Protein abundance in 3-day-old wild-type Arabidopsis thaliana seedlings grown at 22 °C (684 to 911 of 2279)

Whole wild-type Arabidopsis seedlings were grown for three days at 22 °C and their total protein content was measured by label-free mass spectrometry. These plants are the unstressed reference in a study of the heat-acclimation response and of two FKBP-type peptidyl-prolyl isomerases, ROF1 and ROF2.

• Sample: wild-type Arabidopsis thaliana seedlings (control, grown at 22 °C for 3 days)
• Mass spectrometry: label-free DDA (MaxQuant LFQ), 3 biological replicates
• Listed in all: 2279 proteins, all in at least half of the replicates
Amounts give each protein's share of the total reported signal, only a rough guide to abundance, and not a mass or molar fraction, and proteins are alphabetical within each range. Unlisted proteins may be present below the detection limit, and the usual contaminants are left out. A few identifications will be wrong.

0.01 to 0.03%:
• AATP2 – ADP,ATP carrier protein 2, chloroplastic
• ACLA-3 – ATP-citrate synthase alpha chain protein 3
• ACT3/ACT1 – Actin-3
• ACX2 – Acyl-coenzyme A oxidase 2, peroxisomal
• ACX4 – Acyl-coenzyme A oxidase 4, peroxisomal
• ADNT1 – Mitochondrial adenine nucleotide transporter ADNT1
• AED3 – Aspartyl protease AED3
• AGP31 – Non-classical arabinogalactan protein 31
• ALDH2C4 – Aldehyde dehydrogenase family 2 member C4
• ALDH5F1 – Succinate-semialdehyde dehydrogenase, mitochondrial
• APXS – L-ascorbate peroxidase S, chloroplastic/mitochondrial
• ASD1 – Alpha-L-arabinofuranosidase 1
• ASNAP2 – Alpha-soluble NSF attachment protein 2
• At1g04420 – NAD(P)-linked oxidoreductase superfamily protein
• At1g16080 – AT1G16080 protein
• At1g16350 – Inosine-5'-monophosphate dehydrogenase 2
• At1g29670 – GDSL esterase/lipase At1g29670
• At1g56190 – Phosphoglycerate kinase 2, chloroplastic
• At1g60710 – Probable aldo-keto reductase 4
• At1g62640 – Beta-ketoacyl-[acyl-carrier-protein] synthase III, chloroplastic
• At1g66430 – Probable fructokinase-6, chloroplastic
• At1g67280 – Probable lactoylglutathione lyase, chloroplastic
• At1g73230 – Nascent polypeptide-associated complex subunit beta
• At1g75280 – Isoflavone reductase homolog P3
• At1g78820 – EP1-like glycoprotein 1
• At2g21820 – At2g21820
• At2g23120 – Expressed protein
• At2g30930 – Expressed protein
• At2g31390 – Probable fructokinase-1
• At2g35410 – Putative chloroplast RNA binding protein
• At2g44640 – Expressed protein
• At2g44790 – Uclacyanin-2
• At2g44920 – Thylakoid lumenal 15 kDa protein 1, chloroplastic
• At3g11710 – Lysine--tRNA ligase, cytoplasmic
• At3g15260 – Probable protein phosphatase 2C 39
• At3g15980 – Coatomer subunit beta'-3
• At3g17020 – AT3g17020/K14A17_14
• At3g20370 – AT3g20370/MQC12_13
• At4g10320 – Isoleucine--tRNA ligase, cytoplasmic
• At4g24830 – Argininosuccinate synthase, chloroplastic
• At4g30010 – AT4g30010/F6G3_40
• At4g36195 – Prolyl carboxypeptidase like protein
• At5g06060 – Tropinone reductase homolog At5g06060
• At5g13850 – Nascent polypeptide-associated complex subunit alpha-like protein 3
• At5g13980 – Probable alpha-mannosidase At5g13980
• At5g19860 – At5g19860
• At5g27470 – Serine--tRNA ligase, cytoplasmic
• At5g47190 – Large ribosomal subunit protein bL19cy
• At5g52840 – Probable NADH dehydrogenase [ubiquinone] 1 alpha subcomplex subunit 5, mitochondrial
• At5g56260 – Putative 4-hydroxy-4-methyl-2-oxoglutarate aldolase 3
• ATHA2-1 – F17A17.37 protein
• ATOZI1 – AT0ZI1 protein
• ATP4 – ATP synthase protein MI25
• ATS1 – Glycerol-3-phosphate acyltransferase, chloroplastic
• ATTI2 – Defensin-like protein 193
• ATUSP – AT3g53990
• ATX1 – Copper transport protein ATX1
• AXS2 – UDP-D-apiose/UDP-D-xylose synthase 2
• BCCP1 – Biotin carboxyl carrier protein of acetyl-CoA carboxylase 1, chloroplastic
• BGLU44 – Beta-glucosidase 44
• CARB – Carbamoyl phosphate synthase arginine-specific large chain, chloroplastic
• CATHB3 – Cathepsin B-like protease 3
• CCT2 – T-complex protein 1 subunit beta
• CCT4 – T-complex protein 1 subunit delta
• CCT5 – T-complex protein 1 subunit epsilon
• CCT6A – T-complex protein 1 subunit zeta 1
• CHLI2 – Magnesium-chelatase subunit ChlI-2, chloroplastic
• CLMP1 – Protein CLMP1
• CLPB1 – Chaperone protein ClpB1
• CLPP4 – ATP-dependent Clp protease proteolytic subunit 4, chloroplastic
• CLPP5 – ATP-dependent Clp protease proteolytic subunit 5, chloroplastic
• CLPP6 – ATP-dependent Clp protease proteolytic subunit 6, chloroplastic
• CLPR1 – ATP-dependent Clp protease proteolytic subunit-related protein 1, chloroplastic
• CLPR3 – ATP-dependent Clp protease proteolytic subunit-related protein 3, chloroplastic
• CLPT2 – ATP-dependent Clp protease ATP-binding subunit CLPT2, chloroplastic
• CML27 – Probable calcium-binding protein CML27
• CP33C – RNA-binding (RRM/RBD/RNP motifs) family protein
• CRT2 – Calreticulin-2
• CWINV1 – Beta-fructofuranosidase, insoluble isoenzyme CWINV1
• CYC1-2 – Cytochrome c1 2, heme protein, mitochondrial
• CYP19-3 – Peptidyl-prolyl cis-trans isomerase CYP19-3
• CYS1 – Cysteine proteinase inhibitor 1
• DGR2 – Protein DUF642 L-GALACTONO-1,4-LACTONE-RESPONSIVE GENE 2
• DHAR3 – Glutathione S-transferase DHAR3, chloroplastic
• DHS2 – Phospho-2-dehydro-3-deoxyheptonate aldolase 2, chloroplastic
• DSI-1VOC – Dessication-induced 1VOC superfamily protein
• DVR – Divinyl chlorophyllide a 8-vinyl-reductase, chloroplastic
• EIF(ISO)4G1 – Eukaryotic translation initiation factor isoform 4G-1
• EIF2 – protein-synthesizing GTPase
• EIF2B – Eukaryotic translation initiation factor 2 subunit beta
• EMB1027 – Arginine--tRNA ligase, chloroplastic/mitochondrial
• EMB2799 – NAD(P)-binding Rossmann-fold superfamily protein
• EMB3003 – Dihydrolipoyllysine-residue acetyltransferase component 5 of pyruvate dehydrogenase complex, chloroplastic
• ENO1 – Enolase 1, chloroplastic
• F13I12.120 – Thylakoid soluble phosphoprotein
• F24K9.7 – Eukaryotic translation initiation factor 3 subunit G
• F4JY76 – Eukaryotic translation initiation factor 3 subunit L
• F8J2_160 – Pyruvate kinase
• F9D12.8 – F9D12.8 protein
• FAX3 – Protein FATTY ACID EXPORT 3, chloroplastic
• FDH – 3-ketoacyl-CoA synthase 10
• FFC – Signal recognition particle subunit SRP54, chloroplastic
• FIP – AT5g02160
• FLA1 – Fasciclin-like arabinogalactan protein 1
• FLU – Protein FLUORESCENT IN BLUE LIGHT, chloroplastic
• FMT – Clustered mitochondria protein
• GAMMACA2 – Gamma carbonic anhydrase 2, mitochondrial
• GAPCP1 – Glyceraldehyde-3-phosphate dehydrogenase GAPCP1, chloroplastic
• GDPDL4 – Glycerophosphodiester phosphodiesterase GDPDL4
• GLDP2 – Glycine dehydrogenase (decarboxylating) 2, mitochondrial
• GLPK – Glycerol kinase
• GLYK – D-glycerate 3-kinase, chloroplastic
• GLYR2 – Glyoxylate/succinic semialdehyde reductase 2, chloroplastic
• GPX2 – Probable glutathione peroxidase 2
• GRXS16 – Bifunctional monothiol glutaredoxin-S16, chloroplastic
• GSTF2 – Glutathione S-transferase F2
• HHL1 – Protein HHL1, chloroplastic
• HSBP – Heat shock factor-binding protein
• HSP90-2 – Heat shock protein 90-2
• HSP90-6 – Heat shock protein 90-6, mitochondrial
• IBI1 – Aspartate--tRNA ligase 2, cytoplasmic
• IMDH3/IMDH1 – 3-isopropylmalate dehydrogenase 3, chloroplastic
• IMPA2 – Importin subunit alpha-2
• ISPH – 4-hydroxy-3-methylbut-2-enyl diphosphate reductase, chloroplastic
• JAL22 – Jacalin-related lectin 22
• LACS6 – Long chain acyl-CoA synthetase 6, peroxisomal
• LHCB3 – Chlorophyll a-b binding protein 3, chloroplastic
• LIL3.1 – Light-harvesting complex-like protein 3 isotype 1, chloroplastic
• LIL3.2 – Light-harvesting complex-like protein 3 isotype 2, chloroplastic
• MAP1B – Methionine aminopeptidase 1B, chloroplastic
• MCCA – Methylcrotonoyl-CoA carboxylase subunit alpha, mitochondrial
• MEE59 – AT4g37300/C7A10_60
• MET1 – Protein MET1, chloroplastic
• METK3 – S-adenosylmethionine synthase 3
• MLP1 – At1g14950/F10B6_18
• MLP28 – MLP-like protein 28
• MPH1 – Protein MAINTENANCE OF PSII UNDER HIGH LIGHT 1
• MSRB2 – Peptide methionine sulfoxide reductase B2, chloroplastic
• NAA15 – N-terminal acetyltransferase A complex auxiliary subunit NAA15
• NADP-ME1 – NADP-dependent malic enzyme 1
• NRS/ER – Bifunctional dTDP-4-dehydrorhamnose 3,5-epimerase/dTDP-4-dehydrorhamnose reductase
• NSP2 – Thiohydroximate-O-sulfate sulfur/sulfate-lyase (nitrile-forming) NSP2
• NSP5 – Thiohydroximate-O-sulfate sulfur/sulfate-lyase (nitrile-forming) NSP5
• NTF2B – Nuclear transport factor 2B
• NTR2 – Thioredoxin reductase 2
• NUCL1 – Nucleolin 1
• PAA2 – Proteasome subunit alpha type-6-B
• PAP2 – Probable plastid-lipid-associated protein 2, chloroplastic
• PAP6 – Plastid-lipid-associated protein 6, chloroplastic
• PARP3 – Protein ADP-ribosyltransferase PARP3
• PBD2 – Proteasome subunit beta type-2-B
• PBE1 – Proteasome subunit beta type-5-A
• PBG1 – Proteasome subunit beta type-4
• PDIL1-4 – Protein disulfide isomerase-like 1-4
• PER2/PER1 – Peroxidase 2
• PER45 – Peroxidase 45
• PER71 – Peroxidase 71
• PGD1 – 6-phosphogluconate dehydrogenase, decarboxylating 1, chloroplastic
• PGD2 – 6-phosphogluconate dehydrogenase, decarboxylating 2
• PGIC – Glucose-6-phosphate isomerase, cytosolic
• PGLP1B/PGLP1A – Phosphoglycolate phosphatase 1B, chloroplastic
• PGM1 – 2,3-bisphosphoglycerate-independent phosphoglycerate mutase 1
• PHB1 – Prohibitin-1, mitochondrial
• PIP2-2 – Aquaporin PIP2-2
• PKP2 – Plastidial pyruvate kinase 2
• PME36 – Probable pectinesterase/pectinesterase inhibitor 36
• PP2AA1 – Serine/threonine-protein phosphatase 2A 65 kDa regulatory subunit A alpha isoform
• PRF1 – Profilin-1
• PRF2 – Profilin-2
• PRXIIB – Peroxiredoxin-2B
• PSB28 – Photosystem II reaction center PSB28 protein, chloroplastic
• PSRP5 – Large ribosomal subunit protein cL37
• PTAC17 – At1g80480
• PURA – Adenylosuccinate synthetase, chloroplastic
• PYD1 – Dihydropyrimidine dehydrogenase (NADP(+)), chloroplastic
• PYRE-F – Uridine 5'-monophosphate synthase
• Q8LGC3 – Putative disease resistance protein
• RABD2C/RABD2B – Ras-related protein RABD2c
• RABH1B/RABH1E – Ras-related protein RABH1b
• RAF1.1 – Rubisco accumulation factor 1.1, chloroplastic
• REC2 – Protein REDUCED CHLOROPLAST COVERAGE 2
• RFNR1 – Ferredoxin--NADP reductase, root isozyme 1, chloroplastic
• RPL13D – Large ribosomal subunit protein eL13x
• rpl16 – Large ribosomal subunit protein uL16c
• RPL31B/RPL31A/RPL31C – Large ribosomal subunit protein eL31y
• RPL35D – Large ribosomal subunit protein uL29w
• RPL36A – Large ribosomal subunit protein eL36z
• RPL7AA – Large ribosomal subunit protein eL8z
• RPN10 – 26S proteasome non-ATPase regulatory subunit 4 homolog
• RPN11 – 26S proteasome non-ATPase regulatory subunit 14 homolog
• RPN12A – 26S proteasome non-ATPase regulatory subunit 8 homolog A
• RPN2 – Dolichyl-diphosphooligosaccharide--protein glycosyltransferase subunit 2
• RPN2A – 26S proteasome non-ATPase regulatory subunit 1 homolog A
• RPN3A – 26S proteasome non-ATPase regulatory subunit 3 homolog A
• RPN5A – 26S proteasome non-ATPase regulatory subunit 12 homolog A
• RPN7 – 26S proteasome non-ATPase regulatory subunit 6 homolog
• RPP1C – Large ribosomal subunit protein P1y
• RPS10 – Small ribosomal subunit protein uS10c
• RPS16-1 – Small ribosomal subunit protein bS16cy
• RPS20B – Small ribosomal subunit protein uS10y
• RPS9 – Small ribosomal subunit protein uS9c
• RPT2A/RPT2B – 26S proteasome regulatory subunit 4 homolog A
• RPT3 – 26S proteasome regulatory subunit 6B homolog
• SAM2 – S-adenosylmethionine synthase 2
• SAR1B/SAR1A – Small COPII coat GTPase SAR1B
• SBP1 – Selenium-binding protein 1
• SBT1.4 – Subtilisin-like protease SBT1.4
• SDH – Sorbitol dehydrogenase
• SESA5 – 2S seed storage protein 5
• SSU1 – 3-isopropylmalate dehydratase small subunit 1
• STR1 – Thiosulfate/3-mercaptopyruvate sulfurtransferase 1, mitochondrial
• T23J7.130 – Aldose 1-epimerase
• TATB – Sec-independent protein translocase protein TATB, chloroplastic
• TIF3B1 – Eukaryotic translation initiation factor 3 subunit B
• TIF3E1 – Eukaryotic translation initiation factor 3 subunit E
• TIF3F1 – Eukaryotic translation initiation factor 3 subunit F
• TIF3H1 – Eukaryotic translation initiation factor 3 subunit H
• TIF3I1 – Eukaryotic translation initiation factor 3 subunit I
• TL17 – Thylakoid lumenal 17.4 kDa protein, chloroplastic
• TOC33 – Translocase of chloroplast 33, chloroplastic
• TOM40-1 – Mitochondrial import receptor subunit TOM40-1
• UCR1-1/UCR1-2 – Cytochrome b-c1 complex subunit Rieske-1, mitochondrial
• UGT74F2 – UDP-glycosyltransferase 74F2
• UPP – Uracil phosphoribosyltransferase, chloroplastic
• UXS3 – UDP-glucuronic acid decarboxylase 3
• VHA-D – V-type proton ATPase subunit D
• VTE3 – 2-methyl-6-phytyl-1,4-hydroquinone methyltransferase, chloroplastic
• YCF54 – Protein YCF54, chloroplastic